**RNA helicase (hCG_2043426), Homo sapiens**

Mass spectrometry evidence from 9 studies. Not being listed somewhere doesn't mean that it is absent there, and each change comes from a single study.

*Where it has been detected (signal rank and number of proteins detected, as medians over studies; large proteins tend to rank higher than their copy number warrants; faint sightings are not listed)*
- HUVEC-CS cells; rank 780 of 5900 (1 study)
- iPSC-derived cardiomyocytes; rank 1300 of 8600 (2 studies, 880 to 1800)
- OVCAR-8 cells; rank 890 of 2300 (1 study)
- RPMI 8226 cells; rank 950 of 1600 (1 study)
- breast; rank 2100 of 7300 (1 study)
- heart left ventricle; rank 3000 of 5500 (1 study)
- HepG2 cells; rank 4100 of 7300 (1 study)

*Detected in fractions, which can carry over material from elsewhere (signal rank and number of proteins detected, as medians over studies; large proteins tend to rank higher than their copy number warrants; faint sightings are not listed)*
- fetal cortex cerebroids, soluble ECM fraction; rank 610 of 2800 (1 study)
- fetal cortex cerebroids, insoluble extracellular matrix fraction; rank 740 of 2500 (1 study)

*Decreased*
- human iPSC-derived cardiomyocytes | day 60 vs day 5 of maturation, cTnC D65A mutant | 2.1-fold (n=3)